== CHPF2 Chondroitin sulfate glucuronyltransferase in Homo sapiens ==

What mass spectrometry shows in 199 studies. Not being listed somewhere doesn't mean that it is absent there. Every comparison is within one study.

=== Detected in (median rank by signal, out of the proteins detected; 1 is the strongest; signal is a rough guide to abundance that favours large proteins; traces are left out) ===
soleus muscle  rank 930 of 5800 (1 study)
valve interstitial cells  rank 2100 of 7600 (1 study)
articular chondrocytes  rank 2200 of 7200 (1 study)
substantia nigra  rank 1100 of 1600 (1 study)
iPSC-derived cardioids  rank 1900 of 4600 (1 study)
Hs 578T cells  rank 2100 of 5800 (1 study)
N/TERT-1 keratinocytes  rank 2300 of 6900 (1 study)
hepatic stellate cells  rank 2300 of 6400 (1 study)
frontal cortex  rank 1900 of 4100 (1 study)
blastocyst  rank 2400 of 5800 (1 study)
1BR3-hTERT cells  rank 2800 of 7400 (1 study)
astrocytes  rank 2400 of 5600 (1 study)
proximal tubular epithelial cells  rank 2700 of 6400 (1 study)
MRC-5 cells  rank 2600 of 5900 (1 study)
lentoid bodies  rank 3200 of 8700 (1 study)
ARPE-19 cells  rank 3100 of 8300 (1 study)
JJN-3 cells  rank 3200 of 8400 (1 study)
astrocytes (Homo sapiens with Human immunodeficiency virus 1 with Severe acute respiratory syndrome coronavirus 2)  rank 2600 of 5600 (1 study)
astrocytes (Homo sapiens with Severe acute respiratory syndrome coronavirus 2)  rank 2600 of 5600 (1 study)
mesangial cells  rank 2900 of 6800 (1 study)
mesenchymal stem cells  rank 3000 of 6900 (2 studies, 3000 to 3100)
prostate cancer organoids  rank 3100 of 7100 (1 study)
KMS-34 cells  rank 2500 of 4700 (1 study)
MRC-5 cells (Homo sapiens with Simian adenovirus Y25 with Severe acute respiratory syndrome coronavirus 2)  rank 2900 of 5900 (1 study)
kidney tubular epithelial cells  rank 3600 of 9200 (1 study)
cultured adipocytes  rank 3000 of 6000 (1 study)
iPSC-derived endothelial cells  rank 3200 of 6700 (1 study)
liver sinusoidal endothelial cells  rank 3200 of 6800 (1 study)
midbrain organoids  rank 3100 of 6300 (1 study)
hTERT RPE-1 cells  rank 3300 of 7100 (1 study)
TIG-3 cells  rank 3200 of 6700 (1 study)
blood outgrowth endothelial cells  rank 3600 of 8300 (1 study)
Merkel cell carcinoma xenograft tumor (Homo sapiens with Mus musculus)  rank 4000 of 11000 (1 study)
fibroblasts (Homo sapiens with Human betaherpesvirus 5)  rank 3200 of 6900 (1 study)
pericytes  rank 3200 of 6500 (1 study)
OVCAR-8 cells  rank 3200 of 6600 (1 study)
breast tumor  rank 2900 of 5400 (2 studies, 2000 to 3800)
22Rv1 cells  rank 3400 of 7300 (1 study)
pericytes (Homo sapiens with Severe acute respiratory syndrome coronavirus 2)  rank 3300 of 6500 (1 study)
TT cells  rank 3700 of 8100 (1 study)
cultured cancer cells  rank 3800 of 8300 (1 study)
pericytes (Homo sapiens with Human immunodeficiency virus 1 with Severe acute respiratory syndrome coronavirus 2)  rank 3300 of 6500 (1 study)
cholangiocytes  rank 3600 of 7500 (1 study)
aortic endothelial cells  rank 3900 of 8600 (1 study)
NCI-H929 cells  rank 3900 of 8500 (1 study)
MD55A3 cells  rank 3700 of 7700 (1 study)
PEO1 cells  rank 3400 of 6300 (1 study)
liver endothelial cells  rank 3900 of 8400 (1 study)
brain endothelial cells  rank 4000 of 8500 (1 study)
tumor  rank 3400 of 6200 (1 study)
brain microvascular endothelial cells  rank 3200 of 5300 (1 study)
BE(2)-C cells  rank 3800 of 7400 (1 study)
kidney endothelial cells  rank 4100 of 8500 (1 study)
NB4 cells  rank 3400 of 6000 (1 study)
vertebra bone marrow  rank 3300 of 5400 (1 study)
TEX cells  rank 3600 of 6800 (1 study)
cardiac endothelial cells  rank 4100 of 8400 (1 study)
MM6 cells  rank 3400 of 5900 (1 study)
granulosa cells  rank 3000 of 4600 (1 study)
MM.1S cells  rank 4100 of 8300 (1 study)
MDA-MB-231 cells  rank 3900 of 7700 (7 studies, 1900 to 6200)
iPSC-derived neurons  rank 3700 of 6600 (1 study)
HT-1080 cells  rank 4200 of 8500 (2 studies)
IMR-90 cells  rank 3900 of 7500 (1 study)
lung endothelial cells  rank 4200 of 8500 (1 study)
KBM-7 cells  rank 4000 of 7500 (1 study)
HUVEC  rank 4000 of 7500 (4 studies, 3700 to 4300)
bone marrow mesenchymal stem cells  rank 3400 of 5500 (2 studies, 2700 to 4100)
OV231 cells  rank 3900 of 7200 (1 study)
fibroblasts  rank 4000 of 7300 (3 studies, 3400 to 4500)
HFF-1 cells  rank 3900 of 7200 (2 studies, 3700 to 4100)
endothelial colony forming cells  rank 4300 of 8300 (1 study)
SH-SY5Y cells  rank 4400 of 8700 (7 studies, 3300 to 4900)
BT-549 cells  rank 3900 of 7000 (1 study)
iPSC-derived astrocytes  rank 3900 of 6900 (3 studies, 2900 to 4300)
HFFF2 cells (Homo sapiens with Human betaherpesvirus 5)  rank 3900 of 6800 (1 study)
K562 cells  rank 4200 of 7700 (2 studies, 2900 to 5400)
cancer cell lines  rank 4100 of 7300 (1 study)
BT-20 cells  rank 4300 of 8100 (1 study)
HFFF2 cells  rank 3900 of 6700 (1 study)
placenta barrier model  rank 4000 of 7000 (1 study)
pancreatic cancer cells  rank 4000 of 7000 (2 studies, 3200 to 4900)
Flp-In T-REx 293 cells  rank 4400 of 8300 (1 study)
lung  rank 4500 of 8800 (1 study)
foreskin fibroblasts  rank 4600 of 9000 (1 study)
iPSC-derived cardiac cells  rank 4000 of 6800 (1 study)
Mono-Mac-6 cells  rank 3800 of 6000 (1 study)
umbilical vein endothelial cells  rank 4000 of 6500 (1 study)
osteoblasts  rank 4100 of 7100 (1 study)
RKO cells  rank 4200 of 7300 (1 study)
cancer-associated fibroblasts  rank 4100 of 6700 (2 studies, 3800 to 4300)
THP-1 macrophages  rank 4200 of 7100 (1 study)
Mast97 cells  rank 4700 of 8700 (1 study)
MAST109 cells  rank 4700 of 8700 (1 study)
Ishikawa cells  rank 4200 of 6800 (1 study)
THP-1 macrophages (Homo sapiens with Vaccinia virus)  rank 4300 of 7200 (1 study)
1321N1 cells  rank 5300 of 11000 (1 study)
KCNR cells  rank 4800 of 8700 (1 study)
MIA PaCa-2 cells  rank 4500 of 7700 (2 studies, 4400 to 4600)
iPSC-derived astrocytes (Homo sapiens with JC polyomavirus)  rank 4500 of 7600 (1 study)
induced pluripotent stem cells  rank 4800 of 8700 (2 studies, 3300 to 6300)
fibroblasts (Homo sapiens with Murine respirovirus)  rank 4400 of 7300 (1 study)
MCF7 cells  rank 4600 of 8000 (6 studies, 3800 to 5400)
tumor pericytes  rank 3900 of 5600 (1 study)
A-498 cells  rank 4500 of 7400 (1 study)
CD8+ CAR-T cells  rank 4200 of 6400 (1 study)
D283 Med cells  rank 5100 of 9600 (1 study)
DKFZ-BT66 cells  rank 4000 of 5700 (1 study)
CD4+ T cells  rank 4600 of 7700 (1 study)
T-ALL cells  rank 4700 of 7500 (1 study)
SaOS-2 cells  rank 4500 of 7000 (1 study)
A549 cells (Homo sapiens with Simian adenovirus Y25 with Severe acute respiratory syndrome coronavirus 2)  rank 4400 of 6400 (1 study)
NCI-H1568 cells  rank 4700 of 7200 (1 study)
A549 cells  rank 5200 of 8600 (4 studies, 4300 to 5800)
glioblastoma cells  rank 5200 of 8700 (2 studies, 3400 to 6900)
A549 cells (Homo sapiens with Influenza A virus)  rank 5200 of 8800 (2 studies, 5000 to 5400)
HEK293 cells  rank 5000 of 8100 (9 studies, middle half 3900 to 5800)
CD34+ hematopoietic stem/progenitor cells  rank 4700 of 7000 (1 study)
DAOY cells  rank 4700 of 7000 (1 study)
HepG2 cells  rank 5100 of 8200 (3 studies, 3200 to 5300)
Huh7 cells (Homo sapiens with MERS coronavirus)  rank 4700 of 6900 (1 study)
iPSC-derived cardiomyocytes  rank 5300 of 8800 (2 studies, 4400 to 6200)
melanoma cells  rank 4900 of 7400 (1 study)
osteosarcoma cells  rank 4800 of 7100 (1 study)
giant cell tumor of bone cells  rank 4900 of 7000 (1 study)
Flp-In 293 cells  rank 5100 of 7700 (1 study)
Huh7 cells  rank 5800 of 9800 (3 studies, 4500 to 6700)
MV4-11 cells  rank 5300 of 8100 (2 studies, 4500 to 6000)
embryonic stem cells  rank 5700 of 9300 (2 studies, 5400 to 6000)
LM2 cells  rank 5000 of 7100 (1 study)
cerebral organoids  rank 5200 of 7800 (1 study)
embryoid bodies  rank 5800 of 9500 (1 study)
HEK293T cells  rank 5700 of 9000 (4 studies, 4400 to 6500)
PANC-1 cells  rank 5300 of 7800 (1 study)
HT-29 cells  rank 5900 of 9400 (2 studies)
NCI-H1975 cells  rank 5500 of 7900 (1 study)
medulloblastoma  rank 5600 of 8200 (1 study)
medulloblastoma tumor  rank 5700 of 8300 (1 study)
glioma stem cells  rank 5800 of 8500 (2 studies, 4800 to 6700)
SK-MEL-28 cells  rank 6600 of 11000 (1 study)
HCT116 cells  rank 6300 of 9900 (2 studies, 6100 to 6600)
T-REx-293 cells  rank 6000 of 8900 (1 study)
prostate cancer cells  rank 6300 of 9600 (1 study)
PC-3 cells  rank 6100 of 9000 (1 study)
prefrontal cortex  rank 5900 of 8500 (1 study)
iPSC-derived macrophages  rank 6200 of 9100 (1 study)
A375 cells  rank 6300 of 9000 (1 study)
LS180 cells  rank 7200 of 11000 (1 study)
MDA-MB-468 cells  rank 7300 of 11000 (1 study)

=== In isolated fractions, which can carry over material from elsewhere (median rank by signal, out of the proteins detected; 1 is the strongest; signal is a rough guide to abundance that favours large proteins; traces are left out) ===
metastatic melanoma tissue, extracellular vesicles  rank 730 of 6000 (1 study)
plasma cells, cell surface  rank 990 of 3500 (1 study)
A549 cells, early endosomes (Homo sapiens with Influenza A virus)  rank 1500 of 7400 (1 study)
foreskin fibroblasts, nucleus  rank 1200 of 4500 (1 study)

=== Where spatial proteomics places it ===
endoplasmic reticulum (UniProt gives Golgi)  MRC-5 cells, fibroblasts
Golgi apparatus  MRC-5 cells, THP-1 cells, iNeurons

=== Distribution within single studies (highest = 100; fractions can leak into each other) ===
thyroid cancer cells 100, central nervous system cancer cell lines 60, soft tissue cancer cell lines 51, ovary cancer cell lines 47, down to pleura cancer cell lines 25
BT-549 cells 100, HCC1187 cells 95, HCC1569 cells 69, HCC70 cells 58, down to HCC1937 cells 46
MDA-MB-231 cells 100, BT-549 cells 97, HCC2157 cells 71, MDA-MB-468 cells 67, down to HCC1599 cells 49
hepatic stellate cells 100, liver sinusoidal endothelial cells 42, Kupffer cells 14
TT cells 100, COR-L24 cells 22, SU.86.86 cells 20, KYSE-270 cells 14
iPSC-derived endothelial cells 100, HUVEC 73, induced pluripotent stem cells 15
RPE1 cells 100, HEK293T cells 50, HCT116 cells 35, U2OS cells 23
astrocytes membranes 100, GIN31 cells membranes 62, GIN8 cells membranes 22, GIN28 cells membranes 13
fractions of HEK293T cells: REEP5-positive ER membrane vesicles 100, microsomes 21, whole 7
fractions of HEK293T cells: SEC61b-positive ER membrane vesicles 100, microsomes 21, whole 11
fractions of MDA-MB-231 cells: motile vesicles 100, blebbisomes 48, large extracellular vesicles 36, small extracellular vesicles 31

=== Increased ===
human 1BR3-hTERT immortalized fibroblasts; 6 Gy irradiation (48 h) vs untreated, in PBRM1 knockout cells: 1.6-fold (n=2)
human 22Rv1 prostate cancer cells; PeS-9 (4 µM, 48 h) vs DMSO vehicle: quantified only in PeS-9 48 h (n=3)
adrenal gland tissue from children; adrenocortical tumour vs normal adrenal tissue: 1.8-fold (n=32)
primary B cells isolated from human peripheral blood and cultured; EBV infection (14 days) vs uninfected: 1.7-fold (n=3)
primary B cells isolated from human peripheral blood and cultured; EBV infection (28 days) vs uninfected: 1.9-fold (n=3)
extracellular vesicles isolated from the interstitium of human colon tissue; colon tumour vs non-tumour mucosa: 3.6-fold (n=10)
cultured human cells; covalent PIN1 inhibitor CL41 vs DMSO: 2.1-fold (n=2)
cultured human cells; covalent PIN1 inhibitor CL71 vs DMSO: 1.8-fold (n=2)
laser-microdissected epithelial cells from human fallopian tube lesions and high-grade serous carcinoma; invasive carcinoma vs FOXJ1-negative epithelium: 1.6-fold (n=6)
human HEK293 cells; ATP5F1B knockout vs wild type: 1.8-fold (n=3)
mitoplasts from human HEK293 cells; ATPAF1, ATPAF2 and FMC1 triple knockout vs wild type: 1.5-fold (n=2)
human HEK293T cells; chronic heat stress 39 °C for 1 day vs 37 °C, wild type: 2.3-fold (n=3)
human HEK293T cells; chronic heat stress 39 °C for 4 days vs 37 °C, wild type: 2.6-fold (n=3)
human HEK293T cells; chronic heat stress 39 °C for 4 days vs 37 °C, Hsp90α knockout: 2-fold (n=3)
human HEK293T cells; chronic heat stress 39 °C for 4 days vs 37 °C, Hsp90β knockout: 1.8-fold (n=3)
human HFFF-TERT fibroblasts; MG132 (from 2 h after infection) vs no MG132, in vaccinia virus infection at 12 h: 1.4-fold (n=3)
human HT-1080 fibrosarcoma cells; RSL3 vs vehicle (DMSO): 1.5-fold (n=3)
human HT29 colorectal cancer cells; PHD2 and GSTP1 double knockout vs control: 1.7-fold (n=3)
human hTERT RPE-1 retinal pigment epithelial cells; ionizing radiation-induced senescence vs proliferating cells: 1.8-fold (n=4)
human hiPSC-derived Ngn2-induced neurons vs human hiPSCs; Ngn2-induced neurons (18 days) vs hiPSCs: 2.9-fold (n=2)
human iPSC-derived endothelial cells vs human induced pluripotent stem cells; iPSC-derived endothelial cells (day 21) vs undifferentiated iPSCs: 6-fold (n=3)
human induced pluripotent stem cells differentiated into keratinocytes in culture; day 17 of differentiation vs day 0: 1.7-fold (n=5)
human KOLF2.1J iPSCs differentiated into neurons in culture; day 7 of neuronal differentiation vs undifferentiated iPSCs: 1.6-fold (n=5)
human KOLF2.1J iPSCs differentiated into neurons in culture; day 28 of neuronal differentiation vs undifferentiated iPSCs: 2.7-fold (n=5)
human Ff-I01 iPSCs differentiated into hepatocyte-like cells in 2D culture; day 7 of differentiation vs day 0 iPSCs: 1.5-fold (n=3)
human Ff-I01 iPSCs differentiated into hepatocyte-like cells in 2D culture; day 9 of differentiation vs day 0 iPSCs: 2.1-fold (n=3)
human Ff-I01 iPSCs differentiated into hepatocyte-like cells in 2D culture; day 11 of differentiation vs day 0 iPSCs: 3.6-fold (n=3)
human Ff-I01 iPSCs differentiated into hepatocyte-like cells in 2D culture; day 13 of differentiation vs day 0 iPSCs: 4.6-fold (n=3); this study has 2 more such comparisons
human K029A melanoma cells; pitavastatin (24 h) vs DMSO, in BRAF-inhibitor resistant cells: 1.4-fold (n=3)
human K562 cells stably transduced with a lentiviral vector; LIN28A overexpression vs empty vector: 1.3-fold (n=3)
human MCF-7 breast cancer cells; FGF2 (24 h) vs control: quantified only in FGF2 24 h (n=3)
human MCF-7 breast cancer cells; FGF4 (24 h) vs control: quantified only in FGF4 24 h (n=3)
human MDA-MB-231 breast cancer cells; palbociclib (7 days) vs DMSO, in serum-containing medium: 1.6-fold (n=2)
human MDA-MB-231 breast cancer cells; palbociclib (7 days) vs DMSO, serum-free medium for the last 24 h: 1.5-fold (n=3)
human OPM2 multiple myeloma cells; 3 nM carfilzomib (16 h) vs DMSO: 2.2-fold (n=3)
human pancreatic ductal adenocarcinoma cells; JWJ-01-306 (5 days) vs DMSO: 1.7-fold (n=3)
human PC3 prostate cancer cells vs human RWPE-1 benign prostate epithelial cells; PC3 prostate cancer cells vs benign RWPE-1 cells, both in MEM: 1.7-fold (n=3)
human PC-3 prostate cancer cells; β-boswellic acid (50 µM, 48 h) vs untreated: 2-fold (n=3)
human RPE1 cells arrested in G1 with palbociclib; palbociclib alone (enlarged) vs palbociclib plus Torin1 for 6 days: 1.4-fold (n=3)
human U1 promonocytic cells latently infected with HIV-1; prostratin vs untreated: 1.3-fold (n=3)
human U937 promonocytic cells; DON plus prostratin vs untreated: 1.4-fold (n=3)
human VCaP prostate cancer cells after 2 days in hormone-deprived medium; 1 nM R1881 for 28 h vs DMSO: 1.6-fold (n=3)

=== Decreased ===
human Calu-3 cells; SARS-CoV-2 infection (24 h) vs mock: 1.7-fold (n=3)
human Flp-In T-REx HEK293 cells inducibly expressing V5-FLAG-tagged GCase or empty vector; E326K GCase overexpression vs empty vector: 1.5-fold (n=2)
human HepG2 hepatoma cells; acetaminophen plus interleukin-6 vs interleukin-6 alone: 1.5-fold (n=3)
human HFFF-TERT telomerase-immortalised foreskin fibroblasts; MVA infection with cytosine arabinoside (18 h) vs mock-infected: 1.5-fold (n=2)
human induced pluripotent stem cells 201B7 vs human dermal fibroblasts HDF1388 in culture; iPSC 201B7 vs parental dermal fibroblasts: 2.5-fold (n=3)
human MDA-MB-231 breast cancer cells; CD44 siRNA knockdown vs control: 1.3-fold (n=3)
human OCI-Ly18 diffuse large B cell lymphoma cells; DOT1L inhibitor plus EZH2 inhibitor vs DMSO: 3.3-fold (n=4)
human PaTu-8988T pancreatic cancer cells; 5 uM brequinar (24 h) vs DMSO: 1.4-fold (n=3)
in vitro differentiated human SGBS adipocytes; 10 µM TBBPA vs DMSO (8 days): 1.6-fold (n=4)

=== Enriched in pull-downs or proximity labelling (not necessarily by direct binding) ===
anti-FLAG pull-downs from human cells expressing FLAG-tagged constructs; RP11-433J24.5 microprotein pull-down vs FLAG control: quantified only in RP11-433J24.5 bait (n=3)
anti-FLAG pull-downs from human Flp-In T-REx HEK293 cells inducibly expressing V5-FLAG-tagged GCase or empty vector; wild-type GCase pull-down vs empty vector control: 3.8-fold (n=2)
anti-FLAG pull-downs from human Flp-In T-REx HEK293 cells inducibly expressing V5-FLAG-tagged GCase or empty vector; L444P GCase pull-down vs empty vector control: 3.5-fold (n=2)
StrepTactin pull-downs from doxycycline-induced human HEK 293 cells overexpressing a Strep-HA-tagged bait; SLC4A4 pull-down vs GFP alone: quantified only in SLC4A4 (n=2)
streptavidin pull-downs of biotinylated proteins from human HEK293T cells transiently expressing APEX2 fusion proteins; GPER1-APEX2 proximity labelling vs APEX2-NES control: 8.1-fold (n=3)
streptavidin pull-downs of biotinylated proteins from human HEK293T cells transiently expressing APEX2 fusion proteins; GPER1-APEX2 with estradiol vs APEX2-NES control: 9-fold (n=3)
streptavidin pull-downs with biotinylated monobodies from human K562 cell lysate; AS25 monobody pull-down vs HA4 Y87A control monobody pull-down: quantified only in AS25 (n=3)
anti-GFP pull-downs from human MDA-MB-231 breast cancer cells stably expressing GFP or GFP-PRICKLE1; GFP-PRICKLE1 pull-down vs GFP alone: quantified only in GFP-PRICKLE1 (n=2)

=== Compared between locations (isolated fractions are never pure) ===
Homo sapiens A549 cells; late vs early endosomes, infected without amphotericin B: 4-fold lower (n=3)
Homo sapiens CD4+ T cells; nucleus vs cytosol, resting cells: 5.2-fold higher (n=3)
Homo sapiens CD4+ T cells; membrane/organelle fraction vs cytosol, resting cells: 3.9-fold higher (n=3)
cortical brain tissue of healthy adult humans; isolated cerebral vessels vs bulk cortical tissue: 7.1-fold lower (n=4)
Homo sapiens; foreskin fibroblasts vs H9 embryonic stem cells: 1.5-fold higher (n=3)
Homo sapiens; foreskin fibroblasts vs HS980 embryonic stem cells: 1.6-fold higher (n=3)
Homo sapiens foreskin fibroblasts; nuclear vs cytoplasmic fraction, mock-infected: 3.1-fold higher (n=3)
Homo sapiens; hepatic stellate cells vs hepatocytes: quantified only in Stellate cells (n=3)
Homo sapiens; HUVECs vs iPSCs: 3.8-fold higher (n=3)
extracellular vesicles from human MDA-MB-231 breast cancer cells; MoVes vs small EVs: 3.3-fold higher (n=3)

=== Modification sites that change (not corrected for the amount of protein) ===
S64 phosphorylation (Q9P2E5): differentiated human SGBS adipocytes at day 12; 2 µM rosiglitazone vs solvent control: 4.5-fold lower (n=4)
S64 phosphorylation (Q9P2E5): differentiated human SGBS adipocytes at day 12 vs human SGBS preadipocytes; differentiated adipocytes (solvent) vs preadipocytes: 3.7-fold higher (n=4)
S64 phosphorylation (Q9P2E5): human pluripotent stem cells differentiating into cerebral organoids; 4 days vs 0 min of differentiation: 3.1-fold lower (n=4)
S64 phosphorylation (Q9P2E5): human pluripotent stem cells differentiating into cerebral organoids; 8 days vs 0 min of differentiation: 3.1-fold lower (n=4)